**Chlorocebus sabaeus MRPS25, Mitochondrial ribosomal protein S25**

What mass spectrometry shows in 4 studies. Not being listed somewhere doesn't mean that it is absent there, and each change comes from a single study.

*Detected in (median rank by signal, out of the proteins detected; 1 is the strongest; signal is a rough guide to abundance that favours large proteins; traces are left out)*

• COS-7 cells [no. 2500 of 7900 (1 study)]
• Vero E6 cells (Chlorocebus sabaeus with Severe acute respiratory syndrome coronavirus 2) [no. 2600 of 4400 (3 studies, 1400 to 3600)]
• Vero E6 cells [no. 2900 of 5100 (2 studies, 2100 to 3700)]